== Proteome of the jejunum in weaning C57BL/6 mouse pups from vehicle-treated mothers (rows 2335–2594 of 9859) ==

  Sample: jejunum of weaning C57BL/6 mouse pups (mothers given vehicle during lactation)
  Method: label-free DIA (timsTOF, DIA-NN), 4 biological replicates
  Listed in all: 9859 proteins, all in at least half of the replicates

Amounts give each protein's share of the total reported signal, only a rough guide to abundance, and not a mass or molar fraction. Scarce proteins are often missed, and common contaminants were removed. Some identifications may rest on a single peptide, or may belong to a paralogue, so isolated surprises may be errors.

gene,name,amount (ppm)
Fkbp8,Peptidyl-prolyl cis-trans isomerase FKBP8,68
Ptgfrn,Prostaglandin F2 receptor negative regulator,68
Mob1b/Mob1a,MOB kinase activator 1B,68
Ptges2,Prostaglandin E synthase 2,68
Ankfy1,Rabankyrin-5,68
Cryzl1,Quinone oxidoreductase-like protein 1,68
Map2k4,Dual specificity mitogen-activated protein kinase kinase 4,68
Mllt10,Protein AF-10,68
Ppp6r3,Serine/threonine-protein phosphatase 6 regulatory subunit 3,68
Me1,NADP-dependent malic enzyme,68
Nqo2,Ribosyldihydronicotinamide dehydrogenase [quinone],67
Mrpl47,Large ribosomal subunit protein uL29m,67
Naa25,"N-alpha-acetyltransferase 25, NatB auxiliary subunit",67
Mrpl53,Large ribosomal subunit protein mL53,67
Clca4b,Chloride channel accessory 4B,67
Slc27a2,Long-chain fatty acid transport protein 2,67
Gcdh,"Glutaryl-CoA dehydrogenase, mitochondrial",67
Kiaa0319l,Dyslexia-associated protein KIAA0319-like protein,67
Trnt1,"CCA tRNA nucleotidyltransferase 1, mitochondrial",67
Niban2,Protein Niban 2,67
Hexb,Beta-hexosaminidase subunit beta,67
Tsfm,"Elongation factor Ts, mitochondrial",67
Tmem214,Transmembrane protein 214,67
Sorbs1,Sorbin and SH3 domain-containing protein 1,67
Ube2z,Ubiquitin-conjugating enzyme E2 Z,67
Polr2a,DNA-directed RNA polymerase II subunit RPB1,67
Pcsk1n,ProSAAS,67
Rbp1,Retinol-binding protein 1,67
Ppp5c,Serine/threonine-protein phosphatase 5,67
Sh3bgrl2,SH3 domain-binding glutamic acid-rich-like protein 2,67
Tsc22d4,TSC22 domain family protein 4,67
Tjp3,Tight junction protein ZO-3,67
Arhgap17,Rho GTPase-activating protein 17,67
Brd10,Bromodomain containing 10,67
Git1,ARF GTPase-activating protein GIT1,67
Irf3,Interferon regulatory factor 3,67
Yars2,"Tyrosine--tRNA ligase, mitochondrial",67
Ppp3r1,Calcineurin subunit B type 1,67
Nadk2,"NAD kinase 2, mitochondrial",67
Sdhc,"Succinate dehydrogenase cytochrome b560 subunit, mitochondrial",66
Llgl2,LLGL scribble cell polarity complex component 2,66
Eps15l1,Epidermal growth factor receptor substrate 15-like 1,66
Mrpl18,Large ribosomal subunit protein uL18m,66
Pdcl3,Phosducin-like protein 3,66
Sumo3,Small ubiquitin-related modifier 3,66
Lxn,Latexin,66
Abhd6,Monoacylglycerol lipase ABHD6,66
Fkbp9,Peptidyl-prolyl cis-trans isomerase FKBP9,66
Foxo1,Forkhead box protein O1,66
Arhgef1,Rho guanine nucleotide exchange factor 1,66
Rhot1,Mitochondrial Rho GTPase 1,66
Armc6,Armadillo repeat-containing protein 6,66
Ciapin1,Anamorsin,66
Apol9a,Apol9a protein,66
Gspt2,Eukaryotic peptide chain release factor GTP-binding subunit ERF3B,66
Clps,Colipase,66
Arhgef7,Rho guanine nucleotide exchange factor 7,66
RtcA,RNA 3'-terminal phosphate cyclase,66
Zyx,Zyxin,66
Ctbp2,C-terminal-binding protein 2,66
Exoc2,Exocyst complex component 2,66
Lsm2,U6 snRNA-associated Sm-like protein LSm2,66
Pafah2,"Platelet-activating factor acetylhydrolase 2, cytoplasmic",66
Srpra,Signal recognition particle receptor subunit alpha,66
Plaa,Phospholipase A-2-activating protein,66
Mrpl23,Large ribosomal subunit protein uL23m,66
Son,Protein SON,65
Sparc,SPARC,65
Fbxo22,F-box only protein 22,65
Ttc1,Tetratricopeptide repeat protein 1,65
Lipa,Lysosomal acid lipase/cholesteryl ester hydrolase,65
Denr,Density-regulated protein,65
Zfx,Zinc finger X-chromosomal protein,65
Taok3,Serine/threonine-protein kinase TAO3,65
Mrps22,Small ribosomal subunit protein mS22,65
Eps8,Epidermal growth factor receptor kinase substrate 8,65
Mrps24,Small ribosomal subunit protein uS3m,65
Cisd2,CDGSH iron-sulfur domain-containing protein 2,65
Nacc1,Nucleus accumbens-associated protein 1,65
Ighg2b,Immunoglobulin heavy constant gamma 2B,65
Sec62,Translocation protein SEC62,65
Paip1,Polyadenylate-binding protein-interacting protein 1,65
Dis3,Exosome complex exonuclease RRP44,65
Ubac2,Ubiquitin-associated domain-containing protein 2,65
Glipr2,Golgi-associated plant pathogenesis-related protein 1,65
Icam1,Intercellular adhesion molecule 1,65
Srp14,Signal recognition particle 14 kDa protein,65
Sptlc2,Serine palmitoyltransferase 2,65
Aqr,RNA helicase aquarius,65
Sntb2,Beta-2-syntrophin,65
Ldah,Lipid droplet-associated hydrolase,65
Uri1,Unconventional prefoldin RPB5 interactor,65
Strn4,Striatin-4,64
Mesd,LRP chaperone MESD,64
Prodh,"Proline dehydrogenase 1, mitochondrial",64
Tprkb,EKC/KEOPS complex subunit Tprkb,64
Rhot2,Mitochondrial Rho GTPase 2,64
Gtf2b,Transcription initiation factor IIB,64
Mrps15,Small ribosomal subunit protein uS15m,64
Arfgap2,ADP-ribosylation factor GTPase-activating protein 2,64
Ythdf3,YTH domain-containing family protein 3,64
Ap1m1,AP-1 complex subunit mu-1,64
Skic8,Superkiller complex protein 8,64
Fam162a,Protein FAM162A,64
Vti1b,Vesicle transport through interaction with t-SNAREs homolog 1B,64
Pard6b,Partitioning defective 6 homolog beta,63
Mtap,S-methyl-5'-thioadenosine phosphorylase,63
Acad8,"Isobutyryl-CoA dehydrogenase, mitochondrial",63
Wbp11,WW domain-binding protein 11,63
Ssr3,Translocon-associated protein subunit gamma,63
Ufd1,Ubiquitin recognition factor in ER-associated degradation protein 1,63
Mapk14,Mitogen-activated protein kinase 14,63
Engase,Cytosolic endo-beta-N-acetylglucosaminidase,63
Gnpnat1,Glucosamine 6-phosphate N-acetyltransferase,63
Zfand6,AN1-type zinc finger protein 6,63
Crat,Carnitine O-acetyltransferase,63
Ptms,Parathymosin,63
Cul2,Cullin-2,63
Ppie,Peptidyl-prolyl cis-trans isomerase E,63
Mrpl24,Large ribosomal subunit protein uL24m,63
2010106E10Rik,RIKEN cDNA 2010106E10 gene,63
Tsnax,Translin-associated protein X,63
Vamp8,Vesicle-associated membrane protein 8,63
Pdlim2,PDZ and LIM domain protein 2,63
Rap1a,Ras-related protein Rap-1A,63
Pfdn4,Prefoldin subunit 4,63
Prkca,Protein kinase C alpha type,63
Erlec1,Endoplasmic reticulum lectin 1,63
Praf2,PRA1 family protein 2,63
Samd9l,Sterile alpha motif domain-containing protein 9-like,63
Srp68,Signal recognition particle subunit SRP68,63
Ppig,Peptidyl-prolyl cis-trans isomerase G,62
Gclm,Glutamate--cysteine ligase regulatory subunit,62
Gtf2i,General transcription factor II-I,62
Entpd5,Ectonucleoside triphosphate diphosphohydrolase 5,62
Ca13,Carbonic anhydrase 13,62
Mettl1,tRNA (guanine-N(7)-)-methyltransferase,62
Rrm1,Ribonucleoside-diphosphate reductase large subunit,62
Lamtor1,Ragulator complex protein LAMTOR1,62
Gimd1,GTPase IMAP family member GIMD1,62
Rcn1,Reticulocalbin-1,62
Csrp2,Cysteine and glycine-rich protein 2,62
Stxbp2,Syntaxin-binding protein 2,62
Iah1,Isoamyl acetate-hydrolyzing esterase 1 homolog,62
Nop10,H/ACA ribonucleoprotein complex subunit 3,62
Ca9,Carbonic anhydrase 9,62
Golga2,Golgin subfamily A member 2,62
Nploc4,Nuclear protein localization protein 4 homolog,62
Emc2,ER membrane protein complex subunit 2,62
Tmx3,Protein disulfide-isomerase TMX3,62
Snap23,Synaptosomal-associated protein 23,62
Grn,Progranulin,62
Erbin,Erbin,62
Zpr1,Zinc finger protein ZPR1,62
Tbc1d15,TBC1 domain family member 15,62
Zbtb7a,Zinc finger and BTB domain-containing protein 7A,62
Srxn1,Sulfiredoxin-1,62
Rcn2,Reticulocalbin-2,62
Nudt16,U8 snoRNA-decapping enzyme,62
Fam98c,"Family with sequence similarity 98, member C",62
Hgsnat,Heparan-alpha-glucosaminide N-acetyltransferase,62
Eri1,3'-5' exoribonuclease 1,61
Slc7a1,High affinity cationic amino acid transporter 1,61
Fuom,Fucose mutarotase,61
Coq5,"2-methoxy-6-polyprenyl-1,4-benzoquinol methylase, mitochondrial",61
Ubxn2b,UBX domain-containing protein 2B,61
Cap2,Adenylyl cyclase-associated protein 2,61
Stat3,Signal transducer and activator of transcription 3,61
Mccc2,"Methylcrotonoyl-CoA carboxylase beta chain, mitochondrial",61
Atl3,Atlastin-3,61
Creld2,Protein disulfide isomerase Creld2,61
Dnm3,Dynamin-3,61
Naxe,NAD(P)H-hydrate epimerase,61
Taf6l,TAF6-like RNA polymerase II p300/CBP-associated factor-associated factor 65 kDa subunit 6L,61
Mansc1,MANSC domain-containing protein 1,61
Keap1,Kelch-like ECH-associated protein 1,61
Nup35,Nucleoporin NUP35,61
Pds5a,Sister chromatid cohesion protein PDS5 homolog A,61
Fcsk,L-fucose kinase,61
Numb,Protein numb homolog,61
Hsdl2,Hydroxysteroid dehydrogenase-like protein 2,61
Msh2,DNA mismatch repair protein Msh2,61
Pus1,Pseudouridylate synthase 1 homolog,61
Yy1,Transcriptional repressor protein YY1,61
Pbrm1,Protein polybromo-1,61
Aif1,Allograft inflammatory factor 1,61
Cnpy3,Protein canopy homolog 3,61
Smim24,Small integral membrane protein 24,61
Dapk3,Death-associated protein kinase 3,61
Rbpms,RNA-binding protein with multiple splicing,61
Mrps21,Small ribosomal subunit protein bS21m,61
Nfyb,Nuclear transcription factor Y subunit beta,61
Pds5b,Sister chromatid cohesion protein PDS5 homolog B,61
Rad21,Double-strand-break repair protein rad21 homolog,61
Ivd,"Isovaleryl-CoA dehydrogenase, mitochondrial",61
Dpm3,Dolichol-phosphate mannosyltransferase subunit 3,61
Gm1123,CAR-like soluble protein,61
Gsk3b,Glycogen synthase kinase-3 beta,61
Rcn3,Reticulocalbin-3,60
Ddc,Aromatic-L-amino-acid decarboxylase,60
Polr1c,DNA-directed RNA polymerases I and III subunit RPAC1,60
Arl3,ADP-ribosylation factor-like protein 3,60
Lig3,DNA ligase 3,60
Nat10,RNA cytidine acetyltransferase,60
Kgd4,Alpha-ketoglutarate dehydrogenase component 4,60
Nln,"Neurolysin, mitochondrial",60
Bcat2,"Branched-chain-amino-acid aminotransferase, mitochondrial",60
Usp4,Ubiquitin carboxyl-terminal hydrolase 4,60
Cel,Bile salt-activated lipase,60
Tbcd,Tubulin-specific chaperone D,60
Triobp,TRIO and F-actin-binding protein,60
Gpaa1,GPI-anchor transamidase component GPAA1,60
Smurf1,E3 ubiquitin-protein ligase SMURF1,60
Cmtr1,Cap-specific mRNA (nucleoside-2'-O-)-methyltransferase 1,60
Impa2,Inositol monophosphatase 2,60
Ak1,Adenylate kinase isoenzyme 1,60
Aldh1a7,"Aldehyde dehydrogenase, cytosolic 1",60
Gbp7,Guanylate-binding protein 7,60
Pycr2,Pyrroline-5-carboxylate reductase 2,60
Smpd2,Sphingomyelin phosphodiesterase 2,60
Rbm42,RNA-binding protein 42,60
Lrrfip1,Leucine-rich repeat flightless-interacting protein 1,60
Pcyt2,Ethanolamine-phosphate cytidylyltransferase,60
Wdr43,WD repeat-containing protein 43,60
Mrpl17,Large ribosomal subunit protein bL17m,60
Rap2c,Ras-related protein Rap-2c,59
Dhodh,"Dihydroorotate dehydrogenase (quinone), mitochondrial",59
Tars2,"Threonine--tRNA ligase, mitochondrial",59
Ash2l,Set1/Ash2 histone methyltransferase complex subunit ASH2,59
Hnf4a,Hepatocyte nuclear factor 4-alpha,59
Chordc1,Cysteine and histidine-rich domain-containing protein 1,59
Mlkl,Mixed lineage kinase domain-like protein,59
Dusp3,Dual specificity protein phosphatase 3,59
Dcakd,Dephospho-CoA kinase domain-containing protein,59
Mrps6,Small ribosomal subunit protein bS6m,59
Cd151,CD151 antigen,59
Emc3,ER membrane protein complex subunit 3,59
Ermp1,Endoplasmic reticulum metallopeptidase 1,59
Gltp,Glycolipid transfer protein,59
Hdhd2,Haloacid dehalogenase-like hydrolase domain-containing protein 2,59
Psmg1,Proteasome assembly chaperone 1,59
mt-Nd3,NADH-ubiquinone oxidoreductase chain 3,59
Serhl,Serine hydrolase-like protein,59
Trip13,Pachytene checkpoint protein 2 homolog,59
Tes,Testin,59
Mrpl27,Large ribosomal subunit protein bL27m,59
Golgb1,Golgin B1,59
Fhl2,Four and a half LIM domains protein 2,59
Mrpl9,Large ribosomal subunit protein bL9m,59
Gatd1,Glutamine amidotransferase-like class 1 domain-containing protein 1,59
Dpf2,Zinc finger protein ubi-d4,59
Rnaseh2c,Ribonuclease H2 subunit C,59
Rfc4,Replication factor C subunit 4,59
Rab43,Ras-related protein Rab-43,58
Ube2e1,Ubiquitin-conjugating enzyme E2 E1,58
Kpna4,Importin subunit alpha-3,58
Cox17,Cytochrome c oxidase copper chaperone,58
Gba1,Lysosomal acid glucosylceramidase,58
Thoc3,THO complex subunit 3,58
Akap8,A-kinase anchor protein 8,58